**Marcksl1 MARCKS-related protein, Mus musculus [P28667] (entries 1 to 221 of 442)**

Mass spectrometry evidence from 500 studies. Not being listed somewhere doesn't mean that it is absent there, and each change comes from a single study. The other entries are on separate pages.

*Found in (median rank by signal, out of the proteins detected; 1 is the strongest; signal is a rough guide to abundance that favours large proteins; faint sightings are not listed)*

* embryonic cerebral cortex | no. 160 of 6200 (2 studies, 140 to 180)
* somites | no. 310 of 7500 (1 study)
* cultured hippocampal neurons | no. 240 of 4400 (1 study)
* posterior presomitic mesoderm | no. 330 of 7400 (1 study)
* neuroblastoma tumor | no. 400 of 8200 (2 studies, 310 to 490)
* anterior presomitic mesoderm | no. 410 of 7500 (1 study)
* inhibitory forebrain neurons | no. 290 of 3800 (1 study)
* cortical neurons | no. 340 of 4900 (9 studies, middle half 60 to 830)
* embryo head | no. 420 of 7400 (1 study)
* neural stem cells | no. 310 of 4000 (3 studies, 74 to 940)
* kidney abscess (Mus musculus with Staphylococcus aureus) | no. 250 of 2100 (1 study)
* cortico-hippocampal neurons | no. 360 of 3800 (1 study)
* MEF cells | no. 420 of 5100 (1 study)
* neocortex | no. 430 of 5100 (1 study)
* Neuro-2a cells | no. 430 of 5200 (4 studies, 120 to 550)
* cardiac outflow tract | no. 530 of 6200 (1 study)
* immortalized bone marrow-derived macrophages | no. 400 of 3500 (3 studies, 390 to 1300)
* head | no. 550 of 5800 (1 study)
* RAW264.7 cells (Mus musculus with Streptococcus suis) | no. 410 of 2800 (1 study)
* abscess interface (Mus musculus with Staphylococcus aureus) | no. 380 of 2200 (1 study)
* spinal cord stem cell cultures | no. 570 of 4900 (1 study)
* pluripotent stem cells | no. 710 of 7000 (1 study)
* tail tendon | no. 410 of 2300 (1 study)
* pancreatic cancer cells | no. 730 of 7100 (1 study)
* blastocyst | no. 580 of 4400 (3 studies, 380 to 960)
* KP-1 cells | no. 530 of 3600 (1 study)
* BMA3.1A7 cells | no. 660 of 5500 (1 study)
* bEnd.3 cells | no. 660 of 5300 (2 studies, 580 to 750)
* mIMCD-3 cells | no. 650 of 5100 (2 studies, 370 to 930)
* podocytes | no. 830 of 7400 (1 study)
* spinal cord neural stem cells | no. 770 of 5400 (1 study)
* cortical projection neurons | no. 400 of 1400 (1 study)
* renal proximal tubule cells | no. 490 of 2000 (1 study)
* granulosa cells | no. 620 of 3200 (1 study)
* hippocampal neurons | no. 940 of 7300 (2 studies, 630 to 1200)
* liver-recruited macrophages | no. 760 of 4600 (1 study)
* embryo | no. 850 of 5700 (1 study)
* spinal cord macrophages | no. 1000 of 8400 (1 study)
* pancreatic cancer organoids | no. 820 of 5100 (1 study)
* cortical neurons (Mus musculus with West Nile virus) | no. 810 of 4800 (1 study)
* KPK cells | no. 710 of 3700 (1 study)
* GT1-7 cells | no. 720 of 3700 (1 study)
* MutuDC cells | no. 950 of 6400 (1 study)
* neural progenitor cells | no. 600 of 2400 (3 studies, 220 to 850)
* blood progenitor cells | no. 1100 of 8300 (1 study)
* cerebellum | no. 960 of 5700 (8 studies, middle half 620 to 1300)
* dentate gyrus | no. 780 of 3800 (2 studies, 690 to 870)
* embryonic stem cells | no. 900 of 4900 (24 studies, middle half 680 to 1200)
* pancreatic epithelial cells | no. 940 of 5400 (1 study)
* thymus | no. 980 of 5700 (2 studies, 880 to 1100)
* mixed forebrain culture | no. 750 of 3300 (1 study)
* circle of Willis | no. 840 of 4000 (1 study)
* lung adenocarcinoma cells | no. 1000 of 5500 (1 study)
* corpus callosum | no. 920 of 4500 (1 study)
* Purkinje cells | no. 710 of 2600 (1 study)
* hematopoietic progenitor cells | no. 1200 of 6600 (1 study)
* spermatogonia | no. 990 of 4600 (1 study)
* cultured microglia | no. 1200 of 7000 (1 study)
* BV-2 cells | no. 1200 of 6000 (3 studies, 890 to 2800)
* retinal progenitor cells | no. 1000 of 4700 (1 study)
* cardiac endothelial cells | no. 710 of 2100 (1 study)
* lens | no. 860 of 3100 (2 studies, 540 to 1200)
* dorsal root ganglion | no. 1400 of 7900 (3 studies, 1300 to 2400)
* peritoneal macrophages | no. 1400 of 6800 (1 study)
* frontal cortex | no. 1100 of 4000 (2 studies, 720 to 1400)
* retina | no. 1200 of 4800 (5 studies, 940 to 2900)
* hypothalamus | no. 1300 of 6000 (5 studies, 740 to 3900)
* olfactory bulb | no. 1000 of 3600 (3 studies, 880 to 1300)
* bone marrow-derived dendritic cells | no. 920 of 2900 (2 studies, 530 to 1300)
* skin | no. 1300 of 5500 (2 studies, 1200 to 1400)
* RIL-175 cells | no. 760 of 1900 (1 study)
* testis | no. 1200 of 4800 (8 studies, middle half 870 to 1800)
* Pfa1 cells | no. 1100 of 4100 (1 study)
* morula | no. 1200 of 4300 (2 studies)
* IMG microglial cells | no. 1600 of 7700 (2 studies, 1400 to 1800)
* oocytes | no. 1300 of 4700 (2 studies, 230 to 2300)
* monocytic MDSCs | no. 800 of 1900 (1 study)
* peritoneal mast cells | no. 1300 of 4700 (1 study)
* bone marrow-derived dendritic cells (Mus musculus with Murine coronavirus) | no. 950 of 2600 (1 study)
* brainstem | no. 1300 of 5000 (2 studies, 180 to 2500)
* CGR8 cells | no. 1500 of 6000 (1 study)
* primary myoblasts | no. 1400 of 5000 (2 studies, 1300 to 1400)
* primary neurons | no. 1400 of 5000 (2 studies, 200 to 2600)
* embryonic fibroblasts | no. 1400 of 5100 (20 studies, middle half 1000 to 2400)
* lung neutrophils | no. 1300 of 4200 (1 study)
* cortical cultures | no. 1000 of 2700 (2 studies, 310 to 1800)
* liver sinusoidal endothelial cells | no. 1600 of 6500 (1 study)
* B cells | no. 1700 of 6800 (2 studies, 1600 to 1800)
* astrocytes | no. 1800 of 6800 (2 studies, 1600 to 2000)
* osteoclasts | no. 1300 of 3400 (1 study)
* gastruloids | no. 1500 of 5000 (1 study)
* glomerulus | no. 1600 of 5100 (2 studies, 510 to 2600)
* Paneth cells (Mus musculus with Salmonella enterica) | no. 1500 of 4600 (1 study)
* bronchoalveolar lavage fluid | no. 720 of 1100 (1 study)
* tenocytes | no. 1800 of 6200 (1 study)
* cerebrospinal fluid | no. 1100 of 2500 (2 studies, 530 to 1700)
* intestinal epithelial cells | no. 1900 of 7300 (1 study)
* bone marrow-derived macrophages | no. 1300 of 3600 (11 studies, middle half 1000 to 1700)
* nucleus accumbens | no. 930 of 1700 (2 studies, 880 to 980)
* iKras PDAC cells | no. 1600 of 5100 (1 study)
* skin fibroblasts | no. 1700 of 5400 (1 study)
* Paneth cells | no. 1600 of 4600 (1 study)
* intestinal organoids | no. 1700 of 5300 (2 studies, 980 to 2400)
* bone marrow-derived macrophages (Mus musculus with Mycobacterium avium) | no. 1100 of 2100 (1 study)
* pre-B cells | no. 1300 of 3100 (1 study)
* brain | no. 1700 of 5200 (30 studies, middle half 900 to 2400)
* Hoxb8 progenitor cells | no. 1700 of 4800 (1 study)
* cerebral cortex | no. 1900 of 6300 (11 studies, middle half 1400 to 2600)
* bone marrow pro/pre-B cells | no. 1600 of 4200 (1 study)
* saliva | no. 1300 of 2700 (1 study)
* RAW264.7 cells | no. 1700 of 4900 (5 studies, 920 to 3800)
* cochlea | no. 890 of 1300 (1 study)
* cortical GFP-negative cells | no. 1600 of 3900 (2 studies, 1300 to 1800)
* lung tumor | no. 1800 of 5000 (2 studies, 1200 to 2300)
* spinal cord | no. 1400 of 3300 (3 studies, 210 to 2400)
* NIH-3T3 cells | no. 1800 of 5300 (6 studies, 900 to 2900)
* MPC3 cells | no. 1300 of 2500 (1 study)
* B16-F10 cells | no. 2200 of 7400 (1 study)
* dentate gyrus granule cell layer | no. 1600 of 3700 (1 study)
* kidney medullary cells | no. 1700 of 4200 (1 study)
* striatum | no. 2000 of 5700 (7 studies, 880 to 3900)
* kidney cortex | no. 1100 of 1800 (1 study)
* round spermatids | no. 1900 of 5200 (1 study)
* preosteoclasts | no. 2000 of 5600 (1 study)
* forebrain | no. 2300 of 7600 (1 study)
* muscle stem cells | no. 2000 of 5900 (2 studies, 1500 to 2600)
* Hoxb8-FL cells | no. 1400 of 2600 (1 study)
* activated splenocytes | no. 1900 of 5000 (1 study)
* fibroblasts | no. 2200 of 6400 (2 studies, 1900 to 2400)
* peritoneal exudate cells | no. 1900 of 4700 (1 study)
* Th2 cells | no. 2300 of 7200 (1 study)
* Th17 cells | no. 2100 of 6000 (1 study)
* hippocampus | no. 1800 of 4300 (34 studies, middle half 1200 to 2300)
* cortical cultures (Mus musculus with Human alphaherpesvirus 1) | no. 1800 of 4100 (1 study)
* sciatic nerve | no. 2200 of 6400 (5 studies, 1900 to 2500)
* blood plasma | no. 1400 of 2400 (1 study)
* synovial fluid | no. 1200 of 2000 (1 study)
* Hoxb8-derived macrophages | no. 2000 of 5100 (2 studies, 1400 to 2600)
* T cells | no. 2200 of 6100 (3 studies, 1500 to 3200)
* full-grown oocytes | no. 1300 of 2200 (1 study)
* ovary | no. 2400 of 6900 (2 studies, 1300 to 3400)
* mammary xenograft tumor (Homo sapiens with Mus musculus) | no. 2600 of 8100 (1 study)
* preMegE bone marrow progenitors | no. 1900 of 4200 (1 study)
* CD8+ T cells | no. 2400 of 7100 (6 studies, 590 to 4200)
* hepatocytes | no. 2100 of 5300 (2 studies, 1200 to 3100)
* CLU177 cells | no. 1900 of 4100 (1 study)
* liver endothelial cells | no. 1900 of 4100 (1 study)
* reprogrammed hepatocytes | no. 1800 of 3800 (1 study)
* stomach | no. 2600 of 7700 (3 studies, 1500 to 4300)
* intestine | no. 2600 of 7600 (3 studies, 860 to 3100)
* spleen | no. 2600 of 7500 (9 studies, middle half 1500 to 3000)
* macrophages | no. 2200 of 5500 (2 studies, 1300 to 3100)
* microglia | no. 2500 of 6700 (6 studies, 2000 to 3900)
* ML-1 cells | no. 2500 of 7000 (1 study)
* bone marrow | no. 2400 of 6200 (3 studies, 1700 to 3000)
* B16 cells | no. 2300 of 5600 (1 study)
* motor cortex | no. 1400 of 2100 (1 study)
* splenic red pulp macrophages | no. 2500 of 6400 (1 study)
* lung tumor-derived cells | no. 1400 of 2000 (1 study)
* thalamus | no. 2900 of 8800 (1 study)
* AML12 cells | no. 2400 of 5800 (2 studies, 2000 to 2900)
* LLC cells | no. 2400 of 5500 (1 study)
* ventral tegmental area | no. 1800 of 3200 (1 study)
* bone marrow neutrophils | no. 1900 of 3400 (1 study)
* lineage-negative bone marrow cells | no. 2000 of 4000 (1 study)
* large intestine | no. 2800 of 7300 (1 study)
* colon | no. 3100 of 8800 (3 studies, 2300 to 4200)
* J774A.1 cells | no. 2600 of 5900 (1 study)
* prefrontal cortex | no. 2400 of 5100 (3 studies, 900 to 3200)
* gonadal adipose tissue | no. 2700 of 6400 (1 study)
* small cell lung cancer cells | no. 2600 of 5700 (1 study)
* Hoxb8-derived neutrophils | no. 2200 of 3900 (1 study)
* liver | no. 2700 of 5700 (44 studies, middle half 2000 to 3100)
* glomeruli | no. 3500 of 9700 (1 study)
* kidney | no. 2900 of 6600 (11 studies, middle half 2100 to 3500)
* sublingual gland | no. 2300 of 3900 (1 study)
* neural retina | no. 2900 of 6200 (2 studies, 2700 to 3100)
* femur | no. 3000 of 6200 (1 study)
* back skin | no. 2300 of 3600 (1 study)
* CD4+ T cells | no. 3300 of 7100 (5 studies, 2000 to 4200)
* cortex | no. 2900 of 5400 (2 studies, 2800 to 3000)
* glomerular endothelial cells | no. 2500 of 4000 (1 study)
* forebrain excitatory neurons | no. 2700 of 4700 (1 study)
* colon epithelial cells | no. 3000 of 5800 (4 studies, 1100 to 5000)
* small intestine epithelium | no. 2800 of 4900 (1 study)
* lung | no. 3200 of 6600 (11 studies, middle half 2500 to 4000)
* lymph node T cells | no. 3300 of 7000 (1 study)
* cecum | no. 2600 of 4200 (1 study)
* Y1 cells | no. 2300 of 3400 (1 study)
* skeletal muscle | no. 3500 of 7500 (2 studies, 1500 to 5500)
* preCFU-E bone marrow progenitors | no. 2700 of 4400 (1 study)
* C2C12 cells | no. 3200 of 6100 (2 studies, 1600 to 4700)
* immortalized macrophages | no. 2900 of 4900 (1 study)
* forearm bone | no. 3400 of 6400 (1 study)
* leukemia stem cells | no. 3300 of 6100 (2 studies, 740 to 5800)
* pelvis | no. 3300 of 6100 (1 study)
* bone marrow monocytes | no. 2800 of 4100 (1 study)
* E0771 cells | no. 3400 of 6000 (1 study)
* spleen B cells | no. 3500 of 5900 (2 studies, 2800 to 4200)
* subcutaneous white adipose tissue | no. 3500 of 6100 (3 studies, 1600 to 4400)
* LM3 cells | no. 3600 of 5800 (1 study)
* mast cells | no. 3900 of 6600 (1 study)
* marginal zone B cells | no. 3400 of 4900 (1 study)
* splenic marginal zone B cells | no. 3400 of 4900 (1 study)
* cancer-associated fibroblasts | no. 3800 of 5500 (1 study)
* pancreatic islets | no. 4300 of 7000 (2 studies, 3100 to 5400)
* gonadal white adipocytes | no. 4500 of 7600 (1 study)
* diaphragm | no. 4300 of 6100 (1 study)
* brain endothelial cells | no. 4900 of 7200 (1 study)

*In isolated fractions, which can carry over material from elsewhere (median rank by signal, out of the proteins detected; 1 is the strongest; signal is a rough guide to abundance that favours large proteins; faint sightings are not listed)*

* cortical neuron neurites, neurites | no. 56 of 4500 (1 study)
* cortical neuron soma, soma | no. 83 of 5800 (1 study)
* dental epithelium, nucleus | no. 73 of 2000 (1 study)
* TKE2 cells, extracellular vesicles | no. 97 of 1200 (1 study)
* small intestinal epithelial cells, cytosol | no. 290 of 4900 (1 study)
* E0771 LM2 cells, plasma membrane | no. 240 of 3300 (1 study)
* frontal cortex, synaptosomes | no. 250 of 3000 (1 study)
* small intestinal epithelial cells, membranes | no. 470 of 6400 (1 study)
* RAW264.7 cells, exosomes | no. 170 of 790 (1 study)
* cortical cultures, culture medium (Mus musculus with Human alphaherpesvirus 1) | no. 320 of 2600 (1 study)
* MH-S cells, extracellular vesicles | no. 440 of 4300 (1 study)
* cortical cultures, culture medium | no. 370 of 2500 (1 study)